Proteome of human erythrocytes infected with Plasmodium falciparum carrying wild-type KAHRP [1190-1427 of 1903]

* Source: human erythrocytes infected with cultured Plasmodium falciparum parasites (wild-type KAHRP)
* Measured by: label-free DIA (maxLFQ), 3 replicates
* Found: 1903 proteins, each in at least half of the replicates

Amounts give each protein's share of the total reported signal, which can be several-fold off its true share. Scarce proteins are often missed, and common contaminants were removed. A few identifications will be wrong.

Asparagine-rich antigen (PFLG_01614) from Plasmodium falciparum: 15 ppm; UTP--glucose-1-phosphate uridylyltransferase (UGP2) from Homo sapiens: 15 ppm; Transport and Golgi organization protein 2 homolog (TANGO2) from Homo sapiens: 15 ppm; mRNA decapping complex subunit Dcp2 (PFLG_02197) from Plasmodium falciparum: 15 ppm; Syntaxin-binding protein 2 (STXBP2) from Homo sapiens: 15 ppm; Protein phosphatase 2C domain-containing protein (PFLG_02477) from Plasmodium falciparum: 15 ppm; Serine/threonine-protein phosphatase PP1-alpha catalytic subunit (PPP1CA) from Homo sapiens: 15 ppm; Uncharacterized protein (PFLG_02371) from Plasmodium falciparum: 15 ppm; glucose-6-phosphate dehydrogenase (NADP(+)) (PFLG_02441) from Plasmodium falciparum: 15 ppm; Mannose-6-phosphate isomerase (PFLG_01462) from Plasmodium falciparum: 14 ppm; Saccharopine dehydrogenase-like oxidoreductase (SCCPDH) from Homo sapiens: 14 ppm; hydroxyethylthiazole kinase (PFLG_01273) from Plasmodium falciparum: 14 ppm.
Syntaxin binding protein (PFLG_00060) from Plasmodium falciparum: 14 ppm; Eukaryotic translation initiation factor 2 subunit 1 (EIF2S1) from Homo sapiens: 14 ppm; Uncharacterized protein (PFLG_00080) from Plasmodium falciparum: 14 ppm; Platelet-activating factor acetylhydrolase IB subunit alpha1 (PAFAH1B3) from Homo sapiens: 14 ppm; DNA2/NAM7 helicase helicase domain-containing protein (PFLG_01841) from Plasmodium falciparum: 14 ppm; Coronin (PFLG_02528) from Plasmodium falciparum: 14 ppm, seen in 2 of 3; E3 ubiquitin-protein ligase UBR4 (UBR4) from Homo sapiens: 14 ppm; Heterogeneous nuclear ribonucleoproteins A2/B1 (HNRNPA2B1) from Homo sapiens: 14 ppm; Elongation factor 2 (EEF2) from Homo sapiens: 14 ppm; WDHD1/CFT4 second beta-propeller domain-containing protein (PFLG_02249) from Plasmodium falciparum: 14 ppm; Protein diaphanous homolog 1 (DIAPH1) from Homo sapiens: 14 ppm; Tubulin-specific chaperone cofactor E-like protein (TBCEL) from Homo sapiens: 14 ppm.
Secy-independent transporter protein (PFLG_00432) from Plasmodium falciparum: 14 ppm; Uncharacterized protein (PFLG_02604) from Plasmodium falciparum: 14 ppm; Uncharacterized protein (PFLG_01893) from Plasmodium falciparum: 14 ppm; Protein disulfide-isomerase A6 (PDIA6) from Homo sapiens: 14 ppm; Centrin (PFLG_01403) from Plasmodium falciparum: 14 ppm; LNS2/PITP domain-containing protein (PFLG_02615) from Plasmodium falciparum: 14 ppm, seen in 2 of 3; Transcription elongation factor A protein 1 (TCEA1) from Homo sapiens: 14 ppm; Guanine nucleotide-binding protein subunit beta-4 (GNB4) from Homo sapiens: 14 ppm; Nucleotide binding protein (PFLG_02769) from Plasmodium falciparum: 14 ppm; Ubiquitin carboxyl-terminal hydrolase isozyme L3 (UCHL3) from Homo sapiens: 14 ppm, seen in 2 of 3; ubiquitinyl hydrolase 1 (PFLG_00552) from Plasmodium falciparum: 14 ppm; Epsilon-adaptin (PFLG_03005) from Plasmodium falciparum: 14 ppm, seen in 2 of 3.
Ion transporter (PFLG_02207) from Plasmodium falciparum: 14 ppm; DNA polymerase (PFLG_02258) from Plasmodium falciparum: 14 ppm; CCR4-NOT transcription complex subunit 1 (PFLG_00186) from Plasmodium falciparum: 14 ppm; Acetyl-coenzyme A synthetase N-terminal domain-containing protein (PFLG_01625) from Plasmodium falciparum: 14 ppm; Cysteine protease (PFLG_00031) from Plasmodium falciparum: 14 ppm; Uncharacterized protein (PFLG_00418) from Plasmodium falciparum: 14 ppm; RRM domain-containing protein (PFLG_01662) from Plasmodium falciparum: 14 ppm; Vimentin (VIM) from Homo sapiens: 14 ppm; Phosphoribosylformylglycinamidine synthase (PFAS) from Homo sapiens: 14 ppm; Rbm13-prov protein (PFLG_02713) from Plasmodium falciparum: 14 ppm; Uncharacterized protein (PFLG_02053) from Plasmodium falciparum: 14 ppm; BAG family molecular chaperone regulator 2 (BAG2) from Homo sapiens: 14 ppm.
Protein FAM234A (FAM234A) from Homo sapiens: 14 ppm; DNA 3'-5' helicase (PFLG_01495) from Plasmodium falciparum: 14 ppm, seen in 2 of 3; Glyoxalase domain-containing protein 4 (GLOD4) from Homo sapiens: 14 ppm; Merozoite surface protein P12 (PFLG_00605) from Plasmodium falciparum: 14 ppm, seen in 2 of 3; 1-deoxy-D-xylulose-5-phosphate synthase (PFLG_02786) from Plasmodium falciparum: 14 ppm, seen in 2 of 3; E3 ubiquitin-protein ligase RBX1 (RBX1) from Homo sapiens: 14 ppm; Uncharacterized protein (PFLG_01161) from Plasmodium falciparum: 14 ppm; SET domain-containing protein (PFLG_00392) from Plasmodium falciparum: 13 ppm; Histone-lysine N-methyltransferase (PFLG_02090) from Plasmodium falciparum: 13 ppm; Ras-related protein Rab-8A (RAB8A) from Homo sapiens: 13 ppm; Nudix hydrolase domain-containing protein (PFLG_02438) from Plasmodium falciparum: 13 ppm, seen in 2 of 3; Elongation factor 1-delta (EEF1D) from Homo sapiens: 13 ppm.
Uncharacterized protein (PFLG_00164) from Plasmodium falciparum: 13 ppm; Erbin (ERBIN) from Homo sapiens: 13 ppm; Carbonyl reductase [NADPH] 1 (CBR1) from Homo sapiens: 13 ppm; Apolipoprotein(a) (LPA) from Homo sapiens: 13 ppm, seen in 2 of 3; RAVE complex protein Rav1 C-terminal domain-containing protein (PFLG_00497) from Plasmodium falciparum: 13 ppm; Aspartate aminotransferase (PFLG_02041) from Plasmodium falciparum: 13 ppm; Nucleolin (NCL) from Homo sapiens: 13 ppm; Uncharacterized protein (PFLG_01201) from Plasmodium falciparum: 13 ppm; Golgi perepheral membrane protein p65 (PFLG_01311) from Plasmodium falciparum: 13 ppm; Carnitine O-palmitoyltransferase 1, liver isoform (CPT1A) from Homo sapiens: 13 ppm; Dim1 protein (PFLG_02548) from Plasmodium falciparum: 13 ppm; Gamma-glutamylcyclotransferase (GGCT) from Homo sapiens: 13 ppm, seen in 2 of 3.
Uncharacterized protein (PFLG_02291) from Plasmodium falciparum: 13 ppm; ATP-dependent metalloprotease FtsH family protein (PFLG_03131) from Plasmodium falciparum: 13 ppm, seen in 2 of 3; Apolipoprotein C-III (APOC3) from Homo sapiens: 13 ppm, seen in 2 of 3; Proteasome assembly chaperone 1 (PSMG1) from Homo sapiens: 13 ppm; Exportin-2 (CSE1L) from Homo sapiens: 13 ppm; Guanine nucleotide-binding protein subunit alpha-13 (GNA13) from Homo sapiens: 13 ppm; Actin (PFLG_02320) from Plasmodium falciparum: 13 ppm; Fumarate hydratase, mitochondrial (FH) from Homo sapiens: 13 ppm; Membrane magnesium transporter (PFLG_03140) from Plasmodium falciparum: 13 ppm; Acyl-coa ligase antigen (PFLG_00052) from Plasmodium falciparum: 13 ppm; O-phosphoseryl-tRNA(Sec) selenium transferase (PFLG_01530) from Plasmodium falciparum: 13 ppm; GTPase NRas (NRAS) from Homo sapiens: 13 ppm.
DNAJ domain-containing protein (PFLG_02985) from Plasmodium falciparum: 13 ppm; Ubiquitin carboxyl-terminal hydrolase 11 (PFLG_01805) from Plasmodium falciparum: 13 ppm; 6-phosphogluconolactonase (PGLS) from Homo sapiens: 13 ppm; Intermembrane lipid transfer protein VPS13A (VPS13A) from Homo sapiens: 13 ppm; Uncharacterized protein (PFLG_03087) from Plasmodium falciparum: 13 ppm; 60 kDa heat shock protein, mitochondrial (HSPD1) from Homo sapiens: 13 ppm; ADP-ribosylation factor 6 (ARF6) from Homo sapiens: 13 ppm; Uncharacterized protein (PFLG_00861) from Plasmodium falciparum: 13 ppm; Hemoglobin subunit mu (HBM) from Homo sapiens: 13 ppm; poly(A)-specific ribonuclease (PFLG_02307) from Plasmodium falciparum: 13 ppm; CYFIP-related Rac1 interactor B (CYRIB) from Homo sapiens: 13 ppm; ADP-ribosylation factor-like protein 15 (ARL15) from Homo sapiens: 13 ppm.
Uncharacterized protein (PFLG_02346) from Plasmodium falciparum: 13 ppm; ATPase (PFLG_01174) from Plasmodium falciparum: 13 ppm; Transporter (PFLG_02407) from Plasmodium falciparum: 13 ppm; RING-type domain-containing protein (PFLG_00318) from Plasmodium falciparum: 13 ppm; Uncharacterized protein (PFLG_01656) from Plasmodium falciparum: 13 ppm; Phospholipase A2 (PLA2G1B) from Homo sapiens: 13 ppm; CCR4-NOT transcription complex subunit 4 (PFLG_00578) from Plasmodium falciparum: 12 ppm; Cullin-2 (CUL2) from Homo sapiens: 12 ppm; Uncharacterized protein (PFLG_01978) from Plasmodium falciparum: 12 ppm; Uncharacterized protein (PFLG_02941) from Plasmodium falciparum: 12 ppm; Deoxyhypusine synthase (PFLG_01172) from Plasmodium falciparum: 12 ppm; CDP-diacylglycerol--inositol 3-phosphatidyltransferase (CDIPT) from Homo sapiens: 12 ppm.
Tyrosine-protein phosphatase non-receptor type 11 (PTPN11) from Homo sapiens: 12 ppm; Zinc finger protein (PFLG_02160) from Plasmodium falciparum: 12 ppm; Probable ATP-dependent RNA helicase DDX47 (DDX47) from Homo sapiens: 12 ppm; Transgelin-2 (TAGLN2) from Homo sapiens: 12 ppm; Histidine-rich glycoprotein (HRG) from Homo sapiens: 12 ppm; tRNA(Phe) 7-[(3-amino-3-carboxypropyl)-4-demethylwyosine(37)-N(4)]-methyltransferase (PFLG_03174) from Plasmodium falciparum: 12 ppm; Multidrug resistance protein (PFLG_00562) from Plasmodium falciparum: 12 ppm; Uncharacterized protein (PFLG_02866) from Plasmodium falciparum: 12 ppm; Leucine-rich alpha-2-glycoprotein (LRG1) from Homo sapiens: 12 ppm; Dolichyl-diphosphooligosaccharide-protein-glycot ransferase (PFLG_02736) from Plasmodium falciparum: 12 ppm; E3 ubiquitin-protein ligase CHFR (PFLG_02412) from Plasmodium falciparum: 12 ppm; non-specific serine/threonine protein kinase (PFLG_00173) from Plasmodium falciparum: 12 ppm.
Uncharacterized protein (PFLG_01965) from Plasmodium falciparum: 12 ppm, seen in 2 of 3; Copper chaperone for superoxide dismutase (CCS) from Homo sapiens: 12 ppm; Thioredoxin reductase (PFLG_02323) from Plasmodium falciparum: 12 ppm; Ras-related protein Rab-2A (RAB2A) from Homo sapiens: 12 ppm; Chloroquine resistance marker protein (PFLG_02151) from Plasmodium falciparum: 12 ppm; Serine/threonine protein kinase (PFLG_01653) from Plasmodium falciparum: 12 ppm; Phosphoglucomutase (PFLG_02176) from Plasmodium falciparum: 12 ppm; ATP-dependent 6-phosphofructokinase, muscle type (PFKM) from Homo sapiens: 12 ppm; NFKB activating protein (PFLG_01771) from Plasmodium falciparum: 12 ppm; HECT-type E3 ubiquitin transferase (PFLG_01170) from Plasmodium falciparum: 12 ppm; Arabinogalactan protein (PFLG_01336) from Plasmodium falciparum: 12 ppm; Eukaryotic peptide chain release factor GTP-binding subunit ERF3A (GSPT1) from Homo sapiens: 12 ppm.
Bifunctional phosphoribosylaminoimidazole carboxylase/phosphoribosylaminoimidazole succinocarboxamide synthetase (PAICS) from Homo sapiens: 12 ppm; DnaJ homolog subfamily A member 2 (DNAJA2) from Homo sapiens: 12 ppm; AARP2 protein (PFLG_01254) from Plasmodium falciparum: 12 ppm; Uncharacterized protein (PFLG_02255) from Plasmodium falciparum: 12 ppm; Glutathione reductase, mitochondrial (GSR) from Homo sapiens: 12 ppm; Eukaryotic translation initiation factor 4E (EIF4E) from Homo sapiens: 12 ppm; Nonsense mRNA reducing factor 1 (PFLG_00438) from Plasmodium falciparum: 12 ppm, seen in 2 of 3; WD repeat-containing protein 1 (WDR1) from Homo sapiens: 12 ppm; BCNT-C domain-containing protein (PFLG_02996) from Plasmodium falciparum: 12 ppm; NudC domain-containing protein 2 (NUDCD2) from Homo sapiens: 12 ppm; Complement C1r subcomponent (C1R) from Homo sapiens: 12 ppm; Ethylmalonyl-CoA decarboxylase (ECHDC1) from Homo sapiens: 12 ppm.
CCR4-NOT transcription complex subunit 1 (CNOT1) from Homo sapiens: 12 ppm; Mannosyl-oligosaccharide glucosidase (MOGS) from Homo sapiens: 12 ppm; mRNA decay protein (PFLG_00731) from Plasmodium falciparum: 12 ppm; Arginine--tRNA ligase, cytoplasmic (RARS1) from Homo sapiens: 12 ppm; Cell division cycle ATPase (PFLG_02390) from Plasmodium falciparum: 12 ppm; Midasin (PFLG_00266) from Plasmodium falciparum: 12 ppm; COP9 signalosome complex subunit 3 (COPS3) from Homo sapiens: 12 ppm; PDZK1-interacting protein 1 (PDZK1IP1) from Homo sapiens: 12 ppm; Large neutral amino acids transporter small subunit 4 (SLC43A2) from Homo sapiens: 12 ppm; Exportin-1 C-terminal domain-containing protein (PFLG_03006) from Plasmodium falciparum: 12 ppm, seen in 2 of 3; Uncharacterized protein (PFLG_03165) from Plasmodium falciparum: 12 ppm; Mitogen-activated protein kinase 3 (MAPK3) from Homo sapiens: 11 ppm, seen in 2 of 3.
Vacuolar sorting protein 9 domain-containing protein (PFLG_01195) from Plasmodium falciparum: 11 ppm; AMP deaminase 3 (AMPD3) from Homo sapiens: 11 ppm; DnaJ homolog subfamily A member 4 (DNAJA4) from Homo sapiens: 11 ppm; Uncharacterized protein (PFLG_01428) from Plasmodium falciparum: 11 ppm; Peptidyl-prolyl cis-trans isomerase FKBP3 (FKBP3) from Homo sapiens: 11 ppm, seen in 2 of 3; Vacuolar sorting protein 35 (PFLG_02069) from Plasmodium falciparum: 11 ppm; Origin recognition complex subunit 5 (PFLG_01085) from Plasmodium falciparum: 11 ppm, seen in 2 of 3; Enolpyruvate transferase domain-containing protein (PFLG_01002) from Plasmodium falciparum: 11 ppm; Actin-related protein 2/3 complex subunit 4 (ARPC4) from Homo sapiens: 11 ppm; Ubiquitin family protein (PFLG_02977) from Plasmodium falciparum: 11 ppm, seen in 2 of 3; Proteasome beta-subunit (PFLG_01773) from Plasmodium falciparum: 11 ppm, seen in 2 of 3; Uncharacterized protein (PFLG_02557) from Plasmodium falciparum: 11 ppm.
Malaria antigen (PFLG_02270) from Plasmodium falciparum: 11 ppm; CD99 antigen (CD99) from Homo sapiens: 11 ppm, seen in 2 of 3; DNA-directed DNA polymerase (PFLG_01127) from Plasmodium falciparum: 11 ppm; Uncharacterized protein (PFLG_01158) from Plasmodium falciparum: 11 ppm; Presenilin-1 (PSEN1/PSEN2) from Homo sapiens: 11 ppm; Glucose 1,6-bisphosphate synthase (PGM2L1) from Homo sapiens: 11 ppm; DNA polymerase (PFLG_01308) from Plasmodium falciparum: 11 ppm; Serine/threonine protein kinase (PFLG_01613) from Plasmodium falciparum: 11 ppm; Mediator of RNA polymerase II transcription subunit 14 (PFLG_00211) from Plasmodium falciparum: 11 ppm; Uncharacterized protein (PFLG_00557) from Plasmodium falciparum: 11 ppm, seen in 2 of 3; 26S proteasome non-ATPase regulatory subunit 4 (PSMD4) from Homo sapiens: 11 ppm; 14-3-3 protein eta (YWHAH) from Homo sapiens: 11 ppm.
Transcriptional activator protein Pur-alpha (PURA) from Homo sapiens: 11 ppm; Dolichyl-diphosphooligosaccharide--protein glycosyltransferase subunit 1 (RPN1) from Homo sapiens: 11 ppm; Lipopolysaccharide-binding protein (LBP) from Homo sapiens: 11 ppm; TLC domain-containing protein 4 (TLCD4) from Homo sapiens: 11 ppm; Fork head domain-containing protein (PFLG_02045) from Plasmodium falciparum: 11 ppm; COP9 signalosome complex subunit 2 (COPS2) from Homo sapiens: 11 ppm; Thioredoxin-related transmembrane protein 4 (TMX4) from Homo sapiens: 11 ppm; Uncharacterized protein (PFLG_03114) from Plasmodium falciparum: 11 ppm; Acyl-coenzyme A thioesterase MBLAC2 (MBLAC2) from Homo sapiens: 11 ppm; Immunoglobulin heavy variable 4-61 (IGHV4-61/IGHV4-39/IGHV4-59/…) from Homo sapiens: 11 ppm, seen in 2 of 3; Regulator of G-protein signaling 10 (RGS10) from Homo sapiens: 11 ppm; Complement receptor type 1 (CR1) from Homo sapiens: 11 ppm.
Homeobox-containing protein (PFLG_01241) from Plasmodium falciparum: 11 ppm, seen in 2 of 3; Uncharacterized protein (PFLG_01993) from Plasmodium falciparum: 11 ppm; ABC transporter (PFLG_02443) from Plasmodium falciparum: 11 ppm; Uncharacterized protein (PFLG_02481) from Plasmodium falciparum: 11 ppm, seen in 2 of 3; SAM-dependent RNA methyltransferase (PFLG_02597) from Plasmodium falciparum: 11 ppm; Cytoadherence linked asexual protein (PFLG_02079) from Plasmodium falciparum: 11 ppm, seen in 2 of 3; 26S proteasome non-ATPase regulatory subunit 6 (PSMD6) from Homo sapiens: 11 ppm; Uncharacterized protein (PFLG_02761) from Plasmodium falciparum: 11 ppm, seen in 2 of 3; Uncharacterized protein (PFLG_02727) from Plasmodium falciparum: 11 ppm; PCAF associated factor 65 beta (PFLG_02525) from Plasmodium falciparum: 11 ppm; Serine/threonine-protein phosphatase 6 regulatory subunit 1 (PPP6R1) from Homo sapiens: 11 ppm; Mitochondrial import inner membrane translocase subunit TIM16 (PFLG_02575) from Plasmodium falciparum: 11 ppm.
26S proteasome non-ATPase regulatory subunit 1 (PSMD1) from Homo sapiens: 11 ppm; ATP synthase F(1) complex subunit alpha, mitochondrial (ATP5F1A) from Homo sapiens: 11 ppm; U3 small nucleolar RNA-associated protein 4 (PFLG_02703) from Plasmodium falciparum: 11 ppm; Uncharacterized protein (PFLG_02824) from Plasmodium falciparum: 11 ppm; Synaptosomal-associated protein 23 (SNAP23) from Homo sapiens: 11 ppm; Heterogeneous nuclear ribonucleoprotein H (HNRNPH1/HNRNPH2) from Homo sapiens: 11 ppm, seen in 2 of 3; Protein disulfide-isomerase A4 (PDIA4) from Homo sapiens: 11 ppm; Pyrroline-5-carboxylate reductase 3 (PYCR3) from Homo sapiens: 11 ppm; SUMO-activating enzyme subunit (PFLG_00632) from Plasmodium falciparum: 10 ppm; Uncharacterized protein (PFLG_02560) from Plasmodium falciparum: 10 ppm; PP2C (PFLG_02310) from Plasmodium falciparum: 10 ppm; THO complex subunitTHOC2 C-terminal domain-containing protein (PFLG_02156) from Plasmodium falciparum: 10 ppm.
Erythrocyte membrane protein 1 (PFLG_01204) from Plasmodium falciparum: 10 ppm; Shikimate kinase (PFLG_01003) from Plasmodium falciparum: 10 ppm; ATP-dependent helicase (PFLG_02025) from Plasmodium falciparum: 10 ppm; Protein DPCD (DPCD) from Homo sapiens: 10 ppm; Charged multivesicular body protein 1b (CHMP1B) from Homo sapiens: 10 ppm, seen in 2 of 3; Ubiquitin carboxyl-terminal hydrolase 9X (USP9X) from Homo sapiens: 10 ppm; Ubiquitin carboxyl-terminal hydrolase 15 (USP15) from Homo sapiens: 10 ppm; Glucose-6-phosphate isomerase (GPI) from Homo sapiens: 10 ppm; Uncharacterized protein (PFLG_01456) from Plasmodium falciparum: 10 ppm, seen in 2 of 3; Acyl-CoA synthetase (PFLG_02188) from Plasmodium falciparum: 10 ppm; Selenophosphate synthetase (PFLG_00342) from Plasmodium falciparum: 10 ppm; RNA helicase (PFLG_00193) from Plasmodium falciparum: 10 ppm.
Uncharacterized protein (PFLG_00828) from Plasmodium falciparum: 10 ppm; Myosin-9 (MYH9) from Homo sapiens: 10 ppm; Synaptobrevin homolog YKT6 (YKT6) from Homo sapiens: 10 ppm; DnaJ homolog subfamily C member 5 (DNAJC5) from Homo sapiens: 10 ppm; RNA binding protein (PFLG_03109) from Plasmodium falciparum: 10 ppm; Pep3/Vps18 RING C-terminal domain-containing protein (PFLG_02010) from Plasmodium falciparum: 10 ppm; AP2-coincident C-terminal domain-containing protein (PFLG_00778) from Plasmodium falciparum: 10 ppm; Chromosome segregation protein smc1 (PFLG_03132) from Plasmodium falciparum: 10 ppm; Importin-5 (IPO5) from Homo sapiens: 10 ppm; SF2-family helicase (PFLG_02599) from Plasmodium falciparum: 10 ppm.